## Chlamydomonas reinhardtii Uncharacterized protein (CHLRE_16g696000v5)

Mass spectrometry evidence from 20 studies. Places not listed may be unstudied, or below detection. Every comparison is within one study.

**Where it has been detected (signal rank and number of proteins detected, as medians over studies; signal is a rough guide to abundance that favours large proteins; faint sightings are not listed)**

- cultured cells  rank 530 of 2600 (17 studies, middle half 350 to 830)

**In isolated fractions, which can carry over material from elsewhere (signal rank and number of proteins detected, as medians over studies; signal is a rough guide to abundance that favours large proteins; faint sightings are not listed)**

- cultured cells, membranes  rank 95 of 1800 (1 study)
- cultured cells, thylakoid membranes  rank 180 of 1300 (1 study)
- cultured cells, thylakoids  rank 260 of 2200 (1 study)
- thylakoids, BN-PAGE gel region  rank 180 of 820 (1 study)

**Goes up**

- Chlamydomonas reinhardtii CC-4349 cells grown photoautotrophically | very low CO2 (24 h) vs high CO2, in wild type | 1.8-fold (n=6)